# cwp18 (Cell wall-binding protein cwp18) in Clostridioides difficile [Q18AP5]

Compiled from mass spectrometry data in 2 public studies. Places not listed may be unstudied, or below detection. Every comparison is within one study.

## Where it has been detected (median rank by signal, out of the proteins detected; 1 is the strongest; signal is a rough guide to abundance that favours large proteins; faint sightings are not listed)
• cultured cells | no. 480 of 1900 (1 study)
• cultured cells (Clostridioides difficile with Agathobacter rectalis) | no. 1100 of 1700 (1 study)

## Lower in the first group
• co-culture with Agathobacter rectalis vs mono-culture, in Clostridioides difficile 630 grown anaerobically in mGAM medium: 3.7× (n=4)
• spores vs vegetative cells, in spores of Clostridioides difficile 630 vs vegetative cells of Clostridioides difficile 630 grown in culture: 3.1× (n=3)